Title: Rsbn1 – Lysine-specific demethylase 9, Mus musculus

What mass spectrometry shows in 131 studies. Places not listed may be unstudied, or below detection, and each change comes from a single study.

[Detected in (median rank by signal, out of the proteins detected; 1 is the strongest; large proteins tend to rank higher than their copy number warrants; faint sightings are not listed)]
• activated CD4+ T cells: #1500 of 4600 (2 studies, 1200 to 1700)
• ML-1 cells: #2200 of 7000 (1 study)
• GT1-7 cells: #1900 of 4200 (1 study)
• lymph node T cells: #2700 of 7000 (1 study)
• naive CD4+ T cells: #2100 of 4200 (2 studies, 2000 to 2200)
• round spermatids: #2600 of 6100 (2 studies, 2300 to 2900)
• Th2 cells: #2900 of 7200 (2 studies, 2400 to 3400)
• T cells: #3000 of 6800 (2 studies, 2200 to 3900)
• anterior presomitic mesoderm: #3300 of 7500 (1 study)
• testis: #3300 of 7200 (2 studies, 3000 to 3600)
• MIN6 cells: #3600 of 8300 (1 study)
• bone marrow inflammatory monocytes: #3200 of 6700 (1 study)
• retina: #3100 of 6100 (5 studies, 2300 to 4200)
• posterior presomitic mesoderm: #3400 of 7400 (1 study)
• Ba/F3 cells: #2800 of 4900 (1 study)
• B cells: #3400 of 6800 (2 studies, 3000 to 3700)
• somites: #3500 of 7500 (1 study)
• immortalized bone marrow-derived macrophages: #3000 of 5100 (3 studies, 2800 to 3800)
• activated splenocytes: #2900 of 5000 (1 study)
• CGR8 cells: #3200 of 6000 (1 study)
• embryo head: #3600 of 7400 (1 study)
• natural killer cells: #2800 of 4600 (1 study)
• NSC-34 cells: #3400 of 6300 (1 study)
• hematopoietic progenitor cells: #3500 of 6600 (1 study)
• blood progenitor cells: #3900 of 8300 (1 study)
• MutuDC cells: #3500 of 6400 (1 study)
• spleen B cells: #3300 of 5900 (2 studies, 3300 to 3400)
• CD4+ T cells: #3700 of 7100 (6 studies, 1900 to 4200)
• microglia: #3800 of 7400 (3 studies, 3100 to 5000)
• neural retina: #3500 of 6200 (2 studies, 2700 to 4400)
• cortical neurons: #3300 of 5500 (3 studies, 3300 to 5100)
• lung fibroblasts: #3800 of 7100 (1 study)
• Th17 cells: #3500 of 6000 (1 study)
• activated B cells: #4000 of 7800 (2 studies, 3600 to 4400)
• striatum: #4300 of 8800 (1 study)
• marginal zone B cells: #3200 of 4900 (1 study)
• splenic marginal zone B cells: #3200 of 4900 (1 study)
• AML cells: #3500 of 5600 (1 study)
• BMA3.1A7 cells: #3500 of 5500 (1 study)
• N9 microglia: #3700 of 6300 (1 study)
• E0771 cells: #3600 of 6000 (1 study)
• immortalized macrophages: #3300 of 4900 (1 study)
• CD8+ T cells: #3900 of 7000 (8 studies, middle half 3500 to 4100)
• retinal progenitor cells: #3200 of 4700 (1 study)
• neocortex: #3400 of 5100 (1 study)
• Hepa 1-6 cells: #4200 of 7800 (1 study)
• cortical neurons (Mus musculus with West Nile virus): #3300 of 4800 (1 study)
• RAW264.7 cells: #3500 of 5300 (3 studies, 1700 to 3500)
• mIMCD3 cells: #3600 of 5500 (1 study)
• spleen: #4500 of 8700 (2 studies, 4400 to 4600)
• embryonic stem cells: #3900 of 6700 (4 studies, 3400 to 5600)
• hepatoma cells: #4500 of 8600 (1 study)
• NIH-3T3 cells: #4000 of 6800 (1 study)
• head: #3700 of 5800 (1 study)
• IMG microglial cells: #4300 of 7700 (2 studies, 3700 to 5000)
• cytotoxic T cells: #4000 of 6700 (4 studies, 3600 to 4100)
• thymus: #4400 of 7900 (2 studies, 4000 to 4700)
• brain: #5000 of 9700 (2 studies, 4000 to 6100)
• colon epithelial cells: #4500 of 7700 (1 study)
• BV-2 cells: #4000 of 6200 (3 studies, 210 to 5200)
• cancer-associated fibroblasts: #3800 of 5500 (1 study)
• bone marrow-derived macrophages: #4600 of 8000 (2 studies, 4100 to 5200)
• spinal cord macrophages: #4800 of 8400 (1 study)
• embryonic fibroblasts: #4600 of 7300 (6 studies, 2500 to 5200)
• γδT17 cells: #4200 of 6100 (1 study)
• ovary: #5000 of 7900 (1 study)
• spermatocytes: #4700 of 7000 (1 study)
• B16-F10 cells: #4900 of 7400 (1 study)
• pluripotent stem cells: #4800 of 7000 (1 study)
• forebrain: #5100 of 7600 (1 study)
• Neuro-2a cells: #5000 of 7200 (2 studies, 4800 to 5100)
• spermatogonia: #5000 of 7300 (1 study)
• lung: #5900 of 9700 (1 study)
• primary neurons: #6000 of 9200 (1 study)
• kidney: #6500 of 11000 (1 study)
• glomeruli: #6300 of 9700 (1 study)
• liver: #7100 of 11000 (1 study)

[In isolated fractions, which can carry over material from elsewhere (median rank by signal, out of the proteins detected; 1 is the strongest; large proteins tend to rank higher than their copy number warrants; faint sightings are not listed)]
• induced regulatory T cells, cell surface: #700 of 2400 (1 study)
• embryonic stem cells, chromatin: #2000 of 7900 (1 study)

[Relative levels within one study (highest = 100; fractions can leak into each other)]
• microglia 100, BV-2 cells 21, cultured microglia 6
• fractions of neural stem cells: cytosol 100, whole 60, nucleus 35

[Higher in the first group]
• allograft tumors of mouse melanoma cells grown in C57BL/6 mice; Ndufs4 knockout vs non-targeting control: 1.4x (n=4)
• pancreas of mice; cerulein-induced acute pancreatitis vs sham: 1.6x (n=6)
• mouse RAW264.7 macrophage cell line; IFN-γ and LPS (24 h) vs untreated: 2.5x (n=3, technical repeats)
• sorted male germ cells from mouse testis; round spermatids vs late diplotene spermatocytes: 1.6x (n=3)
• sorted male germ cells from mouse testis; early pachytene vs zygotene spermatocytes: 2.7x (n=3)

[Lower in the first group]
• primary B cells from mouse lymph nodes; activated vs naive: 1.6x (n=3)
• cytoplasmic fraction of bone marrow cells from INR leukemic mice co-cultured with bone marrow endothelial cells; Compound 27 Elovl1 inhibitor (5 days) vs vehicle: 2.2x (n=3)
• cultured dorsal root ganglion explants of adult wild-type mice; oxaliplatin (50 uM, 48 h) vs vehicle: 1.7x (n=4)
• mouse embryonic fibroblasts and early iPSC colonies during reprogramming with Yamanaka factors; day 3 vs day 0 of reprogramming, CYLD-deficient: 1.6x (n=3)
• mouse EPP2 pancreatic cancer cells with doxycycline-induced Cas9; 50 nM rapamycin (40 h) vs DMSO in Ctu1 knockout cells: 1.5x (n=5)
• mouse Hepa1-6 hepatoma cells; 6-AN/Cys@ZIF-8 (24 h) vs untreated: 1.5x (n=4)
• immortalized bone-marrow-derived macrophages from mice; Pam3CSK4 (100 ng/mL, 6 h) vs untreated: 2.3x (n=3)
• immortalized bone-marrow-derived macrophages from mice; Pam3CSK4 priming then transfected Kdo2-lipid A vs untreated: 1.8x (n=3)
• kidney of C57BL/6J mice; 4 weeks vs 1 week of age: 1.8x (n=10)
• quiescent primary lung fibroblasts from mice, grown to confluence in culture; 32 °C vs 37 °C, both in 350 mOsm/l medium: 1.3x (n=2)
• cultured primary mouse mast cells; IL-4 and IL-33 vs untreated: 1.6x (n=4)
• cultured primary mouse mast cells; IgE, IL-4 and IL-33 vs untreated: 1.9x (n=4)

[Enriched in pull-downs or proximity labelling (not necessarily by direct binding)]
• affinity pull-downs from cultured mouse cells; FUS pull-down vs control pull-down: 2.9x (n=4)
• streptavidin pull-downs of BirA*-fusion proximity labeling in mouse embryonic fibroblasts (MEFs); BirA*-Roquin-1 pull-down vs BirA* alone: 42x (n=4)
• nuclear extracts of mouse embryonic stem cells incubated with beads; Klf2 pull-down vs control pull-down: quantified only in Klf2 pull-down (n=2, technical repeats)
• streptavidin pull-downs with biotinylated RNA oligonucleotides from lysate of mouse NSC-34 cells; Biotin-pd7SK pull-down vs scrambled Biotin-scr control: 11x (n=3)

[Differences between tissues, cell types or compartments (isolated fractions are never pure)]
• mouse neural stem cells; nucleus vs whole cell input: 1.7x lower (n=4)
• mouse neural stem cells; nucleus vs cytosol: 2.9x lower (n=4)

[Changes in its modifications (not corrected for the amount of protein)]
• S199 phosphorylation (Q80T69): mouse 3T3-L1 adipocytes differentiated in culture; TNF vs untreated, both unstimulated: 1.6x lower (n=4)
• S80 phosphorylation (Q80T69): mouse Ba/F3 pro-B cells expressing JAK2; JAK2 V617F vs wild-type JAK2, both untreated: 1.8x lower (n=4)
• S80 phosphorylation (Q80T69): mouse Ba/F3 pro-B cells expressing JAK2 V617F; MEK inhibitor vs DMSO: 2.2x lower (n=4)
• S80 phosphorylation (Q80T69): mouse Ba/F3 cells expressing FLT3-ITD with the insertion in the juxtamembrane domain; quizartinib (24 h) vs untreated: 1.9x lower (n=4)
• S80 phosphorylation (Q80T69): ULK1/ULK2 double knockout mouse embryonic fibroblasts; HBSS starvation (1 h) vs fed DMEM, in ULK1-re-expressing cells: 1.6x lower (n=5)
• S91 phosphorylation (Q80T69): hippocampus of adult male C57BL/6N mice; pilocarpine-induced status epilepticus vs mock treatment, both 4 h after, diazepam given to both: 1.4x higher (n=4)
• T793 phosphorylation (Q80T69): mouse 3T3-L1 adipocytes differentiated in culture; insulin (100 nM, 10 min) vs no insulin, in MPQ-treated cells: 2.4x higher (n=4)
• T793 phosphorylation (Q80T69): mouse 3T3-L1 adipocytes differentiated in culture; chronic insulin vs untreated, both insulin-stimulated: 3.1x lower (n=4)
• T793 phosphorylation (Q80T69): mouse 3T3-L1 adipocytes differentiated in culture; TNF vs untreated, both insulin-stimulated: 1.8x lower (n=4)
• T793 phosphorylation (Q80T69): mouse Ba/F3 pro-B cells expressing JAK2; JAK2 V617F vs wild-type JAK2, both untreated: 2.8x lower (n=4)